== Protein abundance in wild-type Saccharomyces cerevisiae cells [1-401 of 4419] ==

Whole-cell lysates of wild-type baker's yeast were analysed as the reference strain in a study of Tfe2, an antifungal toxin that the bacterium Serratia marcescens injects into neighbouring cells through its type VI secretion system. Tfe2 blocks the start of protein synthesis, and the resulting build-up of free amino acids overactivates TORC1, the kinase that signals nutrient sufficiency. These cells carry no Tfe2 and show the baseline yeast proteome.

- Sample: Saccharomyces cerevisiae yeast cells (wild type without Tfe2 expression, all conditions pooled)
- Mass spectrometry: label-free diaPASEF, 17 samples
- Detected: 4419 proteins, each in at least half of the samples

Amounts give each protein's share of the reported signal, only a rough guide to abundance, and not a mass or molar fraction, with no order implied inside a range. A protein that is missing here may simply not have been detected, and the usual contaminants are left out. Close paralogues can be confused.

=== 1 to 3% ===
- Glyceraldehyde-3-phosphate dehydrogenase 1 (TDH1) [P00360]
- Glyceraldehyde-3-phosphate dehydrogenase 3 (TDH3) [P00359]

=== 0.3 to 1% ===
- Aconitate hydratase, mitochondrial (ACO1) [P19414]
- Actin (ACT1) [P60010]
- Alcohol dehydrogenase 1 (ADH1) [P00330]
- Small ribosomal subunit protein RACK1 (ASC1) [P38011]
- ATP synthase subunit alpha, mitochondrial (ATP1) [P07251]
- ATP synthase subunit beta, mitochondrial (ATP2) [P00830]
- Pyruvate kinase 1 (CDC19) [P00549]
- Elongation factor 1-beta (EFB1) [P32471]
- Elongation factor 2 (EFT1) [P32324]
- Enolase 1 (ENO1) [P00924]
- Enolase 2 (ENO2) [P00925]
- Fructose-bisphosphate aldolase (FBA1) [P14540]
- Glutamate synthase [NADH] (GLT1) [Q12680]
- 6-phosphogluconate dehydrogenase, decarboxylating 1 (GND1) [P38720]
- Phosphoglycerate mutase 1 (GPM1) [P00950]
- ATP-dependent molecular chaperone HSC82 (HSC82) [P15108]
- Heat shock protein 60, mitochondrial (HSP60) [P19882]
- Histone H2A.2 (HTA2/HTA1) [P04912]
- Histone H2B.1 (HTB1/HTB2) [P02293]
- Hexokinase-1 (HXK1) [P04806]
- Endoplasmic reticulum chaperone BiP (KAR2) [P16474]
- 5-methyltetrahydropteroyltriglutamate--homocysteine methyltransferase (MET6) [P05694]
- Pyruvate decarboxylase isozyme 1 (PDC1) [P06169]
- ADP,ATP carrier protein 2 (PET9) [P18239]
- Phosphoglycerate kinase (PGK1) [P00560]
- Plasma membrane ATPase 1 (PMA1) [P05030]
- Non-selective voltage-gated ion channel 1 (POR1) [P04840]
- Large ribosomal subunit protein uL11A (RPL12A/RPL12B) [P0CX53]
- Large ribosomal subunit protein eL13B (RPL13B) [P40212]
- Large ribosomal subunit protein eL14B (RPL14B) [P38754]
- Large ribosomal subunit protein eL15A (RPL15A) [P05748]
- Large ribosomal subunit protein uL13A (RPL16A) [P26784]
- Large ribosomal subunit protein uL22B (RPL17B) [P46990]
- Large ribosomal subunit protein eL18A (RPL18A/RPL18B) [P0CX49]
- Large ribosomal subunit protein eL19A (RPL19A/RPL19B) [P0CX82]
- Large ribosomal subunit protein uL1A (RPL1A/RPL1B) [P0CX43]
- Large ribosomal subunit protein eL20A (RPL20A/RPL20B) [P0CX23]
- Large ribosomal subunit protein eL21A (RPL21A) [Q02753]
- Large ribosomal subunit protein uL23 (RPL25) [P04456]
- Large ribosomal subunit protein uL24A (RPL26A) [P05743]
- Large ribosomal subunit protein eL31A (RPL31A) [P0C2H8]
- Large ribosomal subunit protein eL34B (RPL34B/RPL34A) [P40525]
- Large ribosomal subunit protein eL36B (RPL36B) [O14455]
- Large ribosomal subunit protein eL38 (RPL38) [P49167]
- Large ribosomal subunit protein eL6B (RPL6B) [P05739]
- Large ribosomal subunit protein uL30A (RPL7A) [P05737]
- Large ribosomal subunit protein eL8A (RPL8A) [P17076]
- Large ribosomal subunit protein uL10 (RPP0) [P05317]
- Small ribosomal subunit protein uS2B (RPS0B) [P46654]
- Small ribosomal subunit protein uS15 (RPS13) [P05756]
- Small ribosomal subunit protein uS11B (RPS14B) [P39516]
- Small ribosomal subunit protein uS9A (RPS16A/RPS16B) [P0CX51]
- Small ribosomal subunit protein eS17A (RPS17A/RPS17B) [P02407]
- Small ribosomal subunit protein uS13A (RPS18A/RPS18B) [P0CX55]
- Small ribosomal subunit protein eS1B (RPS1B) [P23248]
- Small ribosomal subunit protein uS10 (RPS20) [P38701]
- Small ribosomal subunit protein eS21B (RPS21B) [Q3E754]
- Small ribosomal subunit protein uS8A (RPS22A) [P0C0W1]
- Small ribosomal subunit protein uS12A (RPS23A/RPS23B) [P0CX29]
- Small ribosomal subunit protein eS24A (RPS24A/RPS24B) [P0CX31]
- Small ribosomal subunit protein eS26A (RPS26A) [P39938]
- Small ribosomal subunit protein uS3 (RPS3) [P05750]
- Small ribosomal subunit protein eS4A (RPS4A/RPS4B) [P0CX35]
- Small ribosomal subunit protein uS7 (RPS5) [P26783]
- Small ribosomal subunit protein eS6A (RPS6A/RPS6B) [P0CX37]
- Small ribosomal subunit protein uS4A (RPS9A) [O13516]
- Adenosylhomocysteinase (SAH1) [P39954]
- Superoxide dismutase [Cu-Zn] (SOD1) [P00445]
- Heat shock protein SSA2 (SSA2) [P10592]
- Ribosome-associated molecular chaperone SSB1 (SSB1) [P11484]
- Import motor subunit, mitochondrial (SSC1) [P0CS90]
- Elongation factor 1-alpha (TEF1) [P02994]
- Translationally-controlled tumor protein homolog (TMA19) [P35691]
- Triosephosphate isomerase (TPI1) [P00942]
- Peroxiredoxin TSA1 (TSA1) [P34760]
- Elongation factor 3A (YEF3) [P16521]
- Flavohemoprotein (YHB1) [P39676]

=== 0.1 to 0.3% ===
- Acetyl-CoA carboxylase (ACC1) [Q00955]
- Acetyl-coenzyme A synthetase 2 (ACS2) [P52910]
- Alcohol dehydrogenase 2 (ADH2) [P00331]
- Alcohol dehydrogenase 3, mitochondrial (ADH3) [P07246]
- Peroxiredoxin AHP1 (AHP1) [P38013]
- Potassium-activated aldehyde dehydrogenase, mitochondrial (ALD4) [P46367]
- Magnesium-activated aldehyde dehydrogenase, cytosolic (ALD6) [P54115]
- D-arabinose dehydrogenase [NAD(P)+] heavy chain (ARA1) [P38115]
- Actin-related protein 2/3 complex subunit 5 (ARC15) [P40518]
- ATP synthase subunit f, mitochondrial (ATP17) [Q06405]
- ATP synthase subunit g, mitochondrial (ATP20) [Q12233]
- ATP synthase subunit 4, mitochondrial (ATP4) [P05626]
- ATP synthase subunit d, mitochondrial (ATP7) [P30902]
- Glucan 1,3-beta-glucosidase (BGL2) [P15703]
- Protein BMH1 (BMH1) [P29311]
- Protein BMH2 (BMH2) [P34730]
- Elongation factor 1-gamma 1 (CAM1) [P29547]
- Citrate synthase, mitochondrial (CIT1) [P00890]
- Cofilin (COF1) [Q03048]
- Cytochrome b-c1 complex subunit 1, mitochondrial (COR1) [P07256]
- Peptidyl-prolyl cis-trans isomerase (CPR1) [P14832]
- Cytochrome c isoform 1 (CYC1) [P00044]
- Cystathionine gamma-lyase (CYS3) [P31373]
- Cystathionine beta-synthase (CYS4) [P32582]
- Cytochrome c1, heme protein, mitochondrial (CYT1) [P07143]
- ATP-dependent RNA helicase DED1 (DED1) [P06634]
- Cell wall protein ECM33 (ECM33) [P38248]
- Nascent polypeptide-associated complex subunit alpha (EGD2) [P38879]
- Hydroxymethylglutaryl-CoA synthase (ERG13) [P54839]
- Farnesyl pyrophosphate synthase (ERG20) [P08524]
- Fatty acid synthase subunit beta (FAS1) [P07149]
- Fatty acid synthase subunit alpha (FAS2) [P19097]
- FK506-binding protein 1 (FPR1) [P20081]
- Galactokinase (GAL1) [P04385]
- Bifunctional protein GAL10 (GAL10) [P04397]
- NADP-specific glutamate dehydrogenase 1 (GDH1) [P07262]
- Glycine--tRNA ligase 1, mitochondrial (GRS1) [P38088]
- GTP-binding nuclear protein GSP1/CNR1 (GSP1/GSP2) [P32835]
- Glutamate--tRNA ligase, cytoplasmic (GUS1) [P46655]
- Histone H4 (HHF1) [P02309]
- Histone H3 (HHT1) [P61830]
- Heat shock protein 26 (HSP26) [P15992]
- Hexokinase-2 (HXK2) [P04807]
- Eukaryotic translation initiation factor 5A-1 (HYP2) [P23301]
- Isocitrate dehydrogenase [NAD] subunit 1, mitochondrial (IDH1) [P28834]
- Isocitrate dehydrogenase [NAD] subunit 2, mitochondrial (IDH2) [P28241]
- Ketol-acid reductoisomerase, mitochondrial (ILV5) [P06168]
- Acetolactate synthase small subunit, mitochondrial (ILV6) [P25605]
- Inosine-5'-monophosphate dehydrogenase 3 (IMD3) [P50095]
- Inositol-3-phosphate synthase (INO1) [P11986]
- Inorganic pyrophosphatase (IPP1) [P00817]
- Dihydrolipoyllysine-residue succinyltransferase component of 2-oxoglutarate dehydrogenase complex, mitochondrial (KGD2) [P19262]
- Succinate--CoA ligase [ADP-forming] subunit alpha, mitochondrial (LSC1) [P53598]
- Malate dehydrogenase, mitochondrial (MDH1) [P17505]
- Homocysteine/cysteine synthase (MET17) [P06106]
- MICOS complex subunit MIC10 (MIC10) [Q96VH5]
- Mitochondrial phosphate carrier protein (MIR1) [P23641]
- Obg-like ATPase 1 (OLA1) [P38219]
- Pyruvate dehydrogenase E1 component subunit beta, mitochondrial (PDB1) [P32473]
- Glucose-6-phosphate isomerase (PGI1) [P12709]
- Sphingolipid long chain base-responsive protein PIL1 (PIL1) [P53252]
- Mannose-1-phosphate guanyltransferase (PSA1) [P41940]
- Cytochrome b-c1 complex subunit 2, mitochondrial (QCR2) [P07257]
- Ribonucleoside-diphosphate reductase small chain 2 (RNR4) [P49723]
- Large ribosomal subunit protein uL16 (RPL10) [P41805]
- Large ribosomal subunit protein uL5A (RPL11A/RPL11B) [P0C0W9]
- Large ribosomal subunit protein uL13B (RPL16B) [P26785]
- Large ribosomal subunit protein uL22A (RPL17A) [P05740]
- Large ribosomal subunit protein eL22A (RPL22A) [P05749]
- Large ribosomal subunit protein uL14A (RPL23A/RPL23B) [P0CX41]
- Large ribosomal subunit protein eL24A (RPL24A) [P04449]
- Large ribosomal subunit protein eL27A (RPL27A) [P0C2H6]
- Large ribosomal subunit protein uL15 (RPL28) [P02406]
- Large ribosomal subunit protein uL2A (RPL2A/RPL2B) [P0CX45]
- Large ribosomal subunit protein uL3 (RPL3) [P14126]
- Large ribosomal subunit protein eL30 (RPL30) [P14120]
- Large ribosomal subunit protein eL32 (RPL32) [P38061]
- Large ribosomal subunit protein eL33A (RPL33A) [P05744]
- Large ribosomal subunit protein uL29A (RPL35A/RPL35B) [P0CX84]
- Large ribosomal subunit protein eL39 (RPL39) [P04650]
- Large ribosomal subunit protein eL43A (RPL43A/RPL43B) [P0CX25]
- Large ribosomal subunit protein uL4B (RPL4B) [P49626]
- Large ribosomal subunit protein uL18 (RPL5) [P26321]
- Large ribosomal subunit protein eL6A (RPL6A) [Q02326]
- Large ribosomal subunit protein uL6B (RPL9B) [P51401]
- Large ribosomal subunit protein P1B (RPP1B) [P10622]
- Large ribosomal subunit protein P2A (RPP2A) [P05319]
- Small ribosomal subunit protein eS10A (RPS10A) [Q08745]
- Small ribosomal subunit protein uS17A (RPS11A/RPS11B) [P0CX47]
- Small ribosomal subunit protein eS12 (RPS12) [P48589]
- Small ribosomal subunit protein uS19 (RPS15) [Q01855]
- Small ribosomal subunit protein eS19A (RPS19A/RPS19B) [P07280]
- Small ribosomal subunit protein eS1A (RPS1A) [P33442]
- Small ribosomal subunit protein uS5 (RPS2) [P25443]
- Small ribosomal subunit protein eS21A (RPS21A) [P0C0V8]
- Small ribosomal subunit protein eS25A (RPS25A) [Q3E792]
- Small ribosomal subunit protein eS27A (RPS27A/RPS27B) [P35997]
- Small ribosomal subunit protein eS28A (RPS28A/RPS28B) [Q3E7X9]
- Small ribosomal subunit protein uS14A (RPS29A) [P41057]
- Small ribosomal subunit protein uS14B (RPS29B) [P41058]
- Small ribosomal subunit protein eS30A (RPS30A/RPS30B) [P0CX33]
- Ubiquitin-ribosomal protein eS31 fusion protein (RPS31) [P05759]
- Small ribosomal subunit protein eS7A (RPS7A) [P26786]
- Small ribosomal subunit protein eS7B (RPS7B) [P48164]
- Small ribosomal subunit protein eS8A (RPS8A/RPS8B) [P0CX39]
- Small ribosomal subunit protein uS4B (RPS9B) [P05755]
- Reticulon-like protein 1 (RTN1) [Q04947]
- tRNA (34-2'-O)-methyltransferase regulator RTT10 (RTT10) [Q08924]
- Fimbrin (SAC6) [P32599]
- S-adenosylmethionine synthase 2 (SAM2) [P19358]
- Succinate dehydrogenase [ubiquinone] iron-sulfur subunit, mitochondrial (SDH2) [P21801]
- Succinate dehydrogenase [ubiquinone] cytochrome b subunit, mitochondrial (SDH3) [P33421]
- Phosphomannomutase (SEC53) [P07283]
- Small glutamine-rich tetratricopeptide repeat-containing protein 2 (SGT2) [Q12118]
- Heat shock protein SSA1 (SSA1) [P10591]
- Heat shock protein SSA3 (SSA3) [P09435]
- Heat shock protein homolog SSE1 (SSE1) [P32589]
- Protein transport protein SSS1 (SSS1) [P35179]
- Suppressor protein STM1 (STM1) [P39015]
- Transaldolase (TAL1) [P15019]
- Elongation factor 1-gamma 2 (TEF4) [P36008]
- Threonine--tRNA ligase, cytoplasmic (THS1) [P04801]
- ATP-dependent RNA helicase eIF4A (TIF1) [P10081]
- Transketolase 1 (TKL1) [P23254]
- Elongation factor Tu, mitochondrial (TUF1) [P02992]
- Dihydroorotate dehydrogenase (fumarate) (URA1) [P28272]
- Multifunctional protein URA2 (URA2) [P07259]
- V-type proton ATPase catalytic subunit A (VMA1) [P17255]
- Flavoprotein-like protein YCP4 (YCP4) [P25349]
- Nucleoside diphosphate kinase (YNK1) [P36010]
- GTP-binding protein YPT1 (YPT1) [P01123]
- RNA annealing protein YRA1 (YRA1) [Q12159]

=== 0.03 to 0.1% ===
- Aspartate aminotransferase, cytoplasmic (AAT2) [P23542]
- Acetyl-coenzyme A synthetase 1 (ACS1) [Q01574]
- C-1-tetrahydrofolate synthase, cytoplasmic (ADE3) [P07245]
- Bifunctional purine biosynthetic protein ADE5,7 (ADE57) [P07244]
- Adenylate kinase (ADK1) [P07170]
- Adenosine kinase (ADO1) [P47143]
- Alanine--tRNA ligase, mitochondrial (ALA1) [P40825]
- Aminopeptidase Y (APE3) [P37302]
- ABC transporter ATP-binding protein ARB1 (ARB1) [P40024]
- tRNA-aminoacylation cofactor ARC1 (ARC1) [P46672]
- ADP-ribosylation factor 1 (ARF1) [P11076]
- Argininosuccinate synthase (ARG1) [P22768]
- Argininosuccinate lyase (ARG4) [P04076]
- Pentafunctional AROM polypeptide (ARO1) [P08566]
- Phospho-2-dehydro-3-deoxyheptonate aldolase, tyrosine-inhibited (ARO4) [P32449]
- Aromatic/aminoadipate aminotransferase 1 (ARO8) [P53090]
- Actin-related protein 2 (ARP2) [P32381]
- Actin-related protein 3 (ARP3) [P47117]
- Asparagine synthetase [glutamine-hydrolyzing] 2 (ASN2) [P49090]
- ATP synthase subunit gamma, mitochondrial (ATP3) [P38077]
- ATP synthase subunit 5, mitochondrial (ATP5) [P09457]
- Branched-chain-amino-acid aminotransferase, mitochondrial (BAT1) [P38891]
- (R,R)-butanediol dehydrogenase (BDH1) [P39714]
- Cap-associated protein CAF20 (CAF20) [P12962]
- Cell division control protein 12 (CDC12) [P32468]
- Eukaryotic translation initiation factor 4E (CDC33) [P07260]
- Cell division control protein 48 (CDC48) [P25694]
- Clustered mitochondria protein 1 (CLU1) [Q03690]
- Cytochrome c oxidase subunit 1 (COX1) [P00401]
- Cytochrome c oxidase subunit 2 (COX2) [P00410]
- Cytochrome c oxidase subunit 26, mitochondrial (COX26) [Q2V2P9]
- Cytochrome c oxidase subunit 4, mitochondrial (COX4) [P04037]
- Cytochrome c oxidase subunit 5A, mitochondrial (COX5A) [P00424]
- Peptidyl-prolyl cis-trans isomerase C, mitochondrial (CPR3) [P25719]
- L-lactate dehydrogenase (cytochrome) (CYB2) [P00175]
- Dihydroxyacetone kinase 1 (DAK1) [P54838]
- Asparagine--tRNA ligase, cytoplasmic (DED81) [P38707]
- Diphthine methyl ester synthase (DPH5) [P32469]
- Dolichol-phosphate mannosyltransferase (DPM1) [P14020]
- Aspartate--tRNA ligase, cytoplasmic (DPS1) [P04802]
- Cys-Gly metallodipeptidase DUG1 (DUG1) [P43616]
- Nascent polypeptide-associated complex subunit beta-1 (EGD1) [Q02642]
- Acetyl-CoA acetyltransferase (ERG10) [P41338]
- Lanosterol 14-alpha demethylase CYP51 (ERG11) [P10614]
- Sterol 24-C-methyltransferase ERG6 (ERG6) [P25087]
- Long-chain-fatty-acid--CoA ligase 1 (FAA1) [P30624]
- Phenylalanine--tRNA ligase beta subunit (FRS1) [P15624]
- Phenylalanine--tRNA ligase alpha subunit (FRS2) [P15625]
- Fumarate hydratase, mitochondrial (FUM1) [P08417]
- Eukaryotic translation initiation factor 5B (FUN12) [P39730]
- Uracil phosphoribosyltransferase (FUR1) [P18562]
- Galactose transporter (GAL2) [P13181]
- Galactose-1-phosphate uridylyltransferase (GAL7) [P08431]
- 1,3-beta-glucanosyltransferase GAS1 (GAS1) [P22146]
- 1,3-beta-glucanosyltransferase GAS5 (GAS5) [Q08193]
- Eukaryotic translation initiation factor 2 subunit gamma (GCD11) [P32481]
- Glycerol 2-dehydrogenase (NADP(+)) (GCY1) [P14065]
- Rab GDP-dissociation inhibitor (GDI1) [P39958]
- Glutamine--fructose-6-phosphate aminotransferase [isomerizing] (GFA1) [P14742]
- Mitochondrial GTP/GDP carrier protein 1 (GGC1) [P38988]
- Glucokinase-1 (GLK1) [P17709]
- Glutamine synthetase (GLN1) [P32288]
- Glutamine--tRNA ligase (GLN4) [P13188]
- Low specificity L-threonine aldolase (GLY1) [P37303]
- Glycerol-3-phosphate dehydrogenase [NAD(+)] 1 (GPD1) [Q00055]
- GMP synthase [glutamine-hydrolyzing] (GUA1) [P38625]
- Glycerol-3-phosphate dehydrogenase, mitochondrial (GUT2) [P32191]
- Protein GVP36 (GVP36) [P40531]
- Oxygen-dependent coproporphyrinogen-III oxidase (HEM13) [P11353]
- High mobility group protein 1 (HMO1) [Q03973]
- Aspartate-semialdehyde dehydrogenase (HOM2) [P13663]
- Homoserine dehydrogenase (HOM6) [P31116]
- 10 kDa heat shock protein, mitochondrial (HSP10) [P38910]
- Heat shock protein 104 (HSP104) [P31539]
- 12 kDa heat shock protein (HSP12) [P22943]
- Histone H2A.Z (HTZ1) [Q12692]
- High-affinity hexose transporter HXT6 (HXT6) [P39003]
- Isocitrate dehydrogenase [NADP], mitochondrial (IDP1) [P21954]
- Isoleucine--tRNA ligase, cytoplasmic (ILS1) [P09436]
- Acetolactate synthase catalytic subunit, mitochondrial (ILV2) [P07342]
- Dihydroxy-acid dehydratase, mitochondrial (ILV3) [P39522]
- F(1)-ATPase inhibitor IF(1), mitochondrial (INH1) [P01097]
- 2-oxoglutarate dehydrogenase, mitochondrial (KGD1) [P20967]
- Lysine--tRNA ligase, cytoplasmic (KRS1) [P15180]
- Cysteine proteinase 1, mitochondrial (LAP3) [Q01532]
- Dihydrolipoyllysine-residue acetyltransferase component of pyruvate dehydrogenase complex, mitochondrial (LAT1) [P12695]
- 2-isopropylmalate synthase (LEU4) [P06208]
- Deoxyhypusine hydroxylase (LIA1) [P47120]
- Dihydrolipoyl dehydrogenase, mitochondrial (LPD1) [P09624]
- Succinate--CoA ligase [ADP-forming] subunit beta, mitochondrial (LSC2) [P53312]
- Sphingolipid long chain base-responsive protein LSP1 (LSP1) [Q12230]
- Homocitrate synthase, cytosolic isozyme (LYS20) [P48570]
- Multiprotein-bridging factor 1 (MBF1) [O14467]
- Protein MMF1, mitochondrial (MMF1) [P40185]
- Diphosphomevalonate decarboxylase (MVD1) [P32377]
- External NADH-ubiquinone oxidoreductase 1, mitochondrial (NDE1) [P40215]
- Rotenone-insensitive NADH-ubiquinone oxidoreductase, mitochondrial (NDI1) [P32340]
- [NU+] prion formation protein 1 (NEW1) [Q08972]
- Cysteine desulfurase, mitochondrial (NFS1) [P25374]
- Non-histone chromosomal protein 6B (NHP6B) [P11633]
- Eukaryotic translation initiation factor 3 subunit C (NIP1) [P32497]
- rRNA 2'-O-methyltransferase fibrillarin (NOP1) [P15646]
- Nucleolar protein 56 (NOP56) [Q12460]
- Serine/arginine (SR)-type shuttling mRNA binding protein NPL3 (NPL3) [Q01560]
- Nuclear transport factor 2 (NTF2) [P33331]
- NADPH dehydrogenase 2 (OYE2) [Q03558]
- Polyamine N-acetyltransferase 1 (PAA1) [Q12447]
- Polyadenylate-binding protein, cytoplasmic and nuclear (PAB1) [P04147]
- Protease B inhibitor 2 (PBI2) [P0CT04]
- Pyruvate dehydrogenase E1 component subunit alpha, mitochondrial (PDA1) [P16387]
- Protein disulfide-isomerase (PDI1) [P17967]
- ATP-dependent 6-phosphofructokinase subunit alpha (PFK1) [P16861]
- ATP-dependent 6-phosphofructokinase subunit beta (PFK2) [P16862]
- Profilin (PFY1) [P07274]
- Phosphoglucomutase 2 (PGM2) [P37012]
- Prohibitin-1 (PHB1) [P40961]
- Mannose-6-phosphate isomerase (PMI40) [P29952]
- Proteasome subunit alpha type-4 (PRE6) [P40303]
- Pyrroline-5-carboxylate reductase (PRO3) [P32263]
- Ribose-phosphate pyrophosphokinase 3 (PRS3) [P38689]
- Eukaryotic translation initiation factor 3 subunit B (PRT1) [P06103]
- Peroxiredoxin PRX1, mitochondrial (PRX1) [P34227]
- Protoplast secreted protein 2 (PST2) [Q12335]
- Pyruvate carboxylase 2 (PYC2) [P32327]
- GTP-binding protein RHO1 (RHO1) [P06780]
- Cytochrome b-c1 complex subunit Rieske, mitochondrial (RIP1) [P08067]
- Translation initiation factor RLI1 (RLI1) [Q03195]
- Ribonucleoside-diphosphate reductase small chain 1 (RNR2) [P09938]
- Eukaryotic translation initiation factor 3 subunit A (RPG1) [P38249]
- Large ribosomal subunit protein uL24B (RPL26B) [P53221]
- Large ribosomal subunit protein eL29 (RPL29) [P05747]
- Large ribosomal subunit protein eL33B (RPL33B) [P41056]
- Large ribosomal subunit protein eL37A (RPL37A) [P49166]
- Large ribosomal subunit protein eL42A (RPL42A/RPL42B) [P0CX27]
- Large ribosomal subunit protein eL8B (RPL8B) [P29453]
- Large ribosomal subunit protein P2B (RPP2B) [P02400]
- 26S proteasome subunit RPT4 (RPT4) [P53549]
- rRNA biogenesis protein RRP5 (RRP5) [Q05022]
- S-adenosylmethionine synthase 1 (SAM1) [P10659]
- Small COPII coat GTPase SAR1 (SAR1) [P20606]
- Proteasome subunit alpha type-1 (SCL1) [P21243]
- Protein SCP160 (SCP160) [P06105]
- Succinate dehydrogenase [ubiquinone] flavoprotein subunit, mitochondrial (SDH1) [Q00711]
- Ras-related protein SEC4 (SEC4) [P07560]
- D-3-phosphoglycerate dehydrogenase 1 (SER3) [P40054]
- Serine--tRNA ligase, cytoplasmic (SES1) [P07284]
- Serine hydroxymethyltransferase, mitochondrial (SHM1) [P37292]
- Serine hydroxymethyltransferase, cytosolic (SHM2) [P37291]
- Protein SIS1 (SIS1) [P25294]
- Ubiquitin-like protein SMT3 (SMT3) [Q12306]
- Spermidine synthase SPE3 (SPE3) [Q12074]
- Importin subunit alpha (SRP1) [Q02821]
- Sec sixty-one protein homolog (SSH1) [P38353]
- Ribosome-associated complex subunit SSZ1 (SSZ1) [P38788]
- Heat shock protein STI1 (STI1) [P15705]
- ATP-dependent RNA helicase SUB2 (SUB2) [Q07478]
- Eukaryotic translation initiation factor eIF-1 (SUI1) [P32911]
- Homoserine kinase (THR1) [P17423]
- Threonine synthase (THR4) [P16120]
- Eukaryotic translation initiation factor 4B (TIF3) [P34167]
- Eukaryotic translation initiation factor 3 subunit G (TIF35) [Q04067]
- Eukaryotic translation initiation factor 5 (TIF5) [P38431]
- Eukaryotic translation initiation factor 6 (TIF6) [Q12522]
- Mitochondrial import receptor subunit TOM40 (TOM40) [P23644]
- Alpha,alpha-trehalose-phosphate synthase [UDP-forming] 56 kDa subunit (TPS1) [Q00764]
- Tryptophan synthase (TRP5) [P00931]
- Thioredoxin reductase 1 (TRR1) [P29509]
- Thioredoxin-2 (TRX2) [P22803]
- Tubulin beta chain (TUB2) [P02557]
- Transposon Ty1-NL2 Gag-Pol polyprotein (TY1B-NL2) [Q99337]
- Ubiquitin-activating enzyme E1 1 (UBA1) [P22515]
- UTP--glucose-1-phosphate uridylyltransferase (UGP1) [P32861]
- Valine--tRNA ligase, mitochondrial (VAS1) [P07806]
- V-type proton ATPase subunit B (VMA2) [P16140]
- V-type proton ATPase subunit E (VMA4) [P22203]
- Vacuolar protein sorting-associated protein 1 (VPS1) [P21576]
- Transcriptional modulator WTM1 (WTM1) [Q12363]
- NADPH-dependent alpha-keto amide reductase (YDL124W) [Q07551]
- Arginine--tRNA ligase, cytoplasmic (YDR341C) [Q05506]
- Probable aminopeptidase YDR415C (YDR415C) [Q04033]
- Citrate/oxoglutarate carrier protein (YHM2) [Q04013]
- Putative proline--tRNA ligase YHR020W (YHR020W) [P38708]
- Glucose-6-phosphate 1-epimerase (YMR099C) [Q03161]
- NADP-dependent 3-hydroxy acid dehydrogenase (YMR226C) [Q05016]
- Uncharacterized protein YNL208W (YNL208W) [P40159]
- Protein YOP1 (YOP1) [Q12402]
- Protein PBDC1 homolog (YPL225W) [Q08971]
- GTP-binding protein YPT31/YPT8 (YPT31) [P38555]
- Ran-specific GTPase-activating protein 1 (YRB1) [P41920]
- Protein ZEO1 (ZEO1) [Q08245]

Glycolytic and fermentative enzymes dominate the top of the list, led by glyceraldehyde-3-phosphate dehydrogenase (TDH3, TDH1), pyruvate kinase CDC19, alcohol dehydrogenase ADH1, phosphoglycerate kinase and enolase. Together with many ribosomal proteins and translation factors, this is what yeast growing by fermentation on glucose would be expected to show.